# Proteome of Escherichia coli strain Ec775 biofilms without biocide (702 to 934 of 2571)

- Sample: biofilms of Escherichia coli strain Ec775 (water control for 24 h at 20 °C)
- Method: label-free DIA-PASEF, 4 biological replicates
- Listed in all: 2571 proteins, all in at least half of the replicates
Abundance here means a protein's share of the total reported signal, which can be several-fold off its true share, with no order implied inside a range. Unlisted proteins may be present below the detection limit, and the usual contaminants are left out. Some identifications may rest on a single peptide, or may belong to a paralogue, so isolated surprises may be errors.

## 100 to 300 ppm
symbol	description
acrB	Multidrug efflux pump subunit AcrB
add	Adenosine deaminase
aldA	Lactaldehyde dehydrogenase
ansA	L-asparaginase 1
apaG	Protein ApaG
argG	Argininosuccinate synthase
arnB	UDP-4-amino-4-deoxy-L-arabinose--oxoglutarate aminotransferase
aroA	3-phosphoshikimate 1-carboxyvinyltransferase
aroC	Chorismate synthase
aroG	Phospho-2-dehydro-3-deoxyheptonate aldolase, Phe-sensitive
astA	Arginine N-succinyltransferase
atpE	ATP synthase subunit c
bglA	6-phospho-beta-glucosidase BglA
bioD2	ATP-dependent dethiobiotin synthetase BioD 2
btuR	Corrinoid adenosyltransferase
cmoA	Carboxy-S-adenosyl-L-methionine synthase
coaD	Phosphopantetheine adenylyltransferase
codA	Cytosine deaminase
cpdB	2',3'-cyclic-nucleotide 2'-phosphodiesterase/3'-nucleotidase
cpxR	Transcriptional regulatory protein CpxR
csgA	Major curlin subunit
cycA	D-serine/D-alanine/glycine transporter
cysB	HTH-type transcriptional regulator CysB
dadX	Alanine racemase, catabolic
damX	Cell division protein DamX
dapB	4-hydroxy-tetrahydrodipicolinate reductase
dbpA	ATP-dependent RNA helicase DbpA
dcp	Dipeptidyl carboxypeptidase
dcyD	D-cysteine desulfhydrase
ddpA	Probable D,D-dipeptide-binding periplasmic protein DdpA
def	Peptide deformylase
dhaK	PEP-dependent dihydroxyacetone kinase, dihydroxyacetone-binding subunit DhaK
dmsB	Anaerobic dimethyl sulfoxide reductase chain B
dnaN	Beta sliding clamp
dut	Deoxyuridine 5'-triphosphate nucleotidohydrolase
erfK	Probable L,D-transpeptidase ErfK/SrfK
fhuA	Ferrichrome outer membrane transporter/phage receptor
fis	DNA-binding protein Fis
fnr	Fumarate and nitrate reduction regulatory protein
folE	GTP cyclohydrolase 1
frdC	Fumarate reductase subunit C
frmA	S-(hydroxymethyl)glutathione dehydrogenase
ftnA	Bacterial non-heme ferritin
ftsA	Cell division protein FtsA
ftsE	Cell division ATP-binding protein FtsE
ftsY	Signal recognition particle receptor FtsY
fumB	Fumarate hydratase class I, anaerobic
fumC	Fumarate hydratase class II
fumD	Fumarase D
gabD	Succinate-semialdehyde dehydrogenase [NADP(+)] GabD
galK	Galactokinase
ghxP	Guanine/hypoxanthine permease GhxP
glgB	1,4-alpha-glucan branching enzyme GlgB
glnK	Nitrogen regulatory protein GlnK
gloB	Hydroxyacylglutathione hydrolase GloB
gloC	Hydroxyacylglutathione hydrolase GloC
glpQ	Glycerophosphodiester phosphodiesterase, periplasmic
gltB	Glutamate synthase [NADPH] large chain
gltK	Glutamate/aspartate import permease protein GltK
gpsA	Glycerol-3-phosphate dehydrogenase [NAD(P)+]
gshA	Glutamate--cysteine ligase
gshB	Glutathione synthetase
gsiB	Glutathione-binding protein GsiB
hdeB	Acid stress chaperone HdeB
hdeD	Protein HdeD
hemY	Protein HemY
hflX	GTPase HflX
hisD	Histidinol dehydrogenase
hisJ	Histidine-binding periplasmic protein
hpf	Ribosome hibernation promoting factor
hsdM	Type I restriction enzyme EcoKI methylase subunit
hxpB	Hexitol phosphatase B
hyaB	Hydrogenase-1 large chain
hycE	Formate hydrogenlyase subunit 5
hypB	Hydrogenase maturation factor HypB
ilvE	Branched-chain-amino-acid aminotransferase
ispF	2-C-methyl-D-erythritol 2,4-cyclodiphosphate synthase
ispH	4-hydroxy-3-methylbut-2-enyl diphosphate reductase
ivy	Inhibitor of vertebrate lysozyme
ligA	DNA ligase
lolD	Lipoprotein-releasing system ATP-binding protein LolD
lpoA	Penicillin-binding protein activator LpoA
lptB	Lipopolysaccharide export system ATP-binding protein LptB
lptE	LPS-assembly lipoprotein LptE
lpxD	UDP-3-O-(3-hydroxymyristoyl)glucosamine N-acyltransferase
lsrB	Autoinducer 2-binding protein LsrB
lsrG	(4S)-4-hydroxy-5-phosphonooxypentane-2,3-dione isomerase
ltaE	Low specificity L-threonine aldolase
lysU	Lysine--tRNA ligase, heat inducible
malK	Maltose/maltodextrin import ATP-binding protein MalK
mdoD	Glucans biosynthesis protein D
mdtE	Multidrug resistance protein MdtE
menD	2-succinyl-5-enolpyruvyl-6-hydroxy-3-cyclohexene-1-carboxylate synthase
mfd	Transcription-repair-coupling factor
miaB	tRNA-2-methylthio-N(6)-dimethylallyladenosine synthase
minE	Cell division topological specificity factor
mlaA	Intermembrane phospholipid transport system lipoprotein MlaA
mnmA	tRNA-specific 2-thiouridylase MnmA
mnmE	tRNA modification GTPase MnmE
mnmG	tRNA uridine 5-carboxymethylaminomethyl modification enzyme MnmG
modA	Molybdate-binding protein ModA
modE	DNA-binding transcriptional dual regulator ModE
moeA	Molybdopterin molybdenumtransferase
mpl	UDP-N-acetylmuramate--L-alanyl-gamma-D-glutamyl-meso-2,6-diaminoheptandioate ligase
mppA	Periplasmic murein peptide-binding protein MppA
mrcB	Penicillin-binding protein 1B
msyB	Acidic protein MsyB
nagC	DNA-binding transcriptional dual regulator NagC
nagK	N-acetyl-D-glucosamine kinase
nagZ	Beta-hexosaminidase
narH	Respiratory nitrate reductase 1 beta chain
nfsB	Oxygen-insensitive NAD(P)H nitroreductase
nirB	Nitrite reductase (NADH) large subunit
nirD	Nitrite reductase (NADH) small subunit
nlpI	Lipoprotein NlpI
nuoE	NADH-quinone oxidoreductase subunit E
nupC	Nucleoside permease NupC
orn	Oligoribonuclease
otsA	Trehalose-6-phosphate synthase
panD	Aspartate 1-decarboxylase
pitA	Low-affinity inorganic phosphate transporter PitA
plsB	Glycerol-3-phosphate acyltransferase
pntB	NAD(P) transhydrogenase subunit beta
poxB	Pyruvate dehydrogenase [ubiquinone]
ppk	Polyphosphate kinase
ppnN	Pyrimidine/purine nucleotide 5'-monophosphate nucleosidase
pqiB	Intermembrane transport protein PqiB
prmA	Ribosomal protein L11 methyltransferase
proA	Gamma-glutamyl phosphate reductase
proB	Glutamate 5-kinase
proC	Pyrroline-5-carboxylate reductase
pspA	Phage shock protein A
pssA	CDP-diacylglycerol--serine O-phosphatidyltransferase PssA
ptrA	Protease 3
purU	Formyltetrahydrofolate deformylase
pxpB	5-oxoprolinase subunit B
qmcA	Protein QmcA
queE	7-carboxy-7-deazaguanine synthase
raiA	Ribosome-associated inhibitor A
rapA	RNA polymerase-associated protein RapA
relA	GTP pyrophosphokinase
rlmJ	Ribosomal RNA large subunit methyltransferase J
rlmL	Ribosomal RNA large subunit methyltransferase K/L
rluD	Ribosomal large subunit pseudouridine synthase D
rnc	Ribonuclease 3
rnpA	Ribonuclease P protein component
rph	Truncated inactive ribonuclease PH
rplW	Large ribosomal subunit protein uL23
rpmH	Large ribosomal subunit protein bL34
rpoZ	DNA-directed RNA polymerase subunit omega
rsd	Regulator of sigma D
rsgA	Small ribosomal subunit biogenesis GTPase RsgA
rsmA	Ribosomal RNA small subunit methyltransferase A
rsmH	Ribosomal RNA small subunit methyltransferase H
rsmI	Ribosomal RNA small subunit methyltransferase I
secG	Protein-export membrane protein SecG
secY	Protein translocase subunit SecY
selD	Selenide, water dikinase
serB	Phosphoserine phosphatase
sixA	Phosphohistidine phosphatase SixA
speD	S-adenosylmethionine decarboxylase proenzyme
spoT	Bifunctional (p)ppGpp synthase/hydrolase SpoT
tcyP	L-cystine transporter TcyP
tesB	Acyl-CoA thioesterase 2
tgt	Queuine tRNA-ribosyltransferase
thrC	Threonine synthase
treB	PTS system trehalose-specific EIIBC component
trpB	Tryptophan synthase beta chain
truB	tRNA pseudouridine synthase B
truD	tRNA pseudouridine synthase D
tsaC	Threonylcarbamoyl-AMP synthase
tsaD	tRNA N6-adenosine threonylcarbamoyltransferase
ubiF	3-demethoxyubiquinol 3-hydroxylase
ucpA	Oxidoreductase UcpA
uup	ATP-binding protein Uup
uvrY	Response regulator UvrY
uxaC	Uronate isomerase
wecE	dTDP-4-amino-4,6-dideoxygalactose transaminase
wecG	UDP-N-acetyl-D-mannosaminuronic acid transferase
wzzB	Chain length determinant protein
wzzE	ECA polysaccharide chain length modulation protein
yaeQ	Uncharacterized protein YaeQ
yaiA	Uncharacterized protein YaiA
yajO	1-deoxyxylulose-5-phosphate synthase YajO
ybaB	Nucleoid-associated protein YbaB
ybaY	Uncharacterized lipoprotein YbaY
ybgA	Uncharacterized protein YbgA
ybgI	GTP cyclohydrolase 1 type 2 homolog
ybhG	UPF0194 membrane protein YbhG
ybiS	Probable L,D-transpeptidase YbiS
ycbB	Probable L,D-transpeptidase YcbB
ycdX	Probable phosphatase YcdX
ycdY	Chaperone protein YcdY
yceB	Uncharacterized lipoprotein YceB
yceH	UPF0502 protein YceH
yciE	Protein YciE
ydcJ	2-oxoadipate dioxygenase/decarboxylase
ydcY	Uncharacterized protein YdcY
ydjY	Uncharacterized protein YdjY
yeaY	Uncharacterized lipoprotein YeaY
yebC	Probable transcriptional regulatory protein YebC
yebV	Uncharacterized protein YebV
yedP	Mannosyl-3-phosphoglycerate phosphatase
yehZ	Glycine betaine-binding protein YehZ
yfbU	UPF0304 protein YfbU
yfcF	Glutathione S-transferase YfcF
yfhM	Alpha-2-macroglobulin
ygeY	Uncharacterized protein YgeY
ygfZ	tRNA-modifying protein YgfZ
yggL	Uncharacterized protein YggL
yghA	Uncharacterized oxidoreductase YghA
ygiF	Inorganic triphosphatase
ygiM	Uncharacterized protein YgiM
yhbS	Uncharacterized N-acetyltransferase YhbS
yhbW	Luciferase-like monooxygenase
yheO	Uncharacterized protein YheO
yhfA	Protein YhfA
yhhW	Quercetin 2,3-dioxygenase
yhjJ	Protein YhjJ
yibL	Uncharacterized protein YibL
yieH	6-phosphogluconate phosphatase
yieP	Uncharacterized HTH-type transcriptional regulator YieP
yihQ	Sulfoquinovosidase
yihX	Alpha-D-glucose 1-phosphate phosphatase YihX
yiiS	UPF0381 protein YiiS
yjaG	Uncharacterized protein YjaG
yjgR	Uncharacterized protein YjgR
ykgM	Large ribosomal subunit protein bL31B
yobA	Protein YobA
ypfH	Esterase YpfH
yqfB	N(4)-acetylcytidine amidohydrolase
yqjK	Uncharacterized protein YqjK
ytfB	Cell division protein YtfB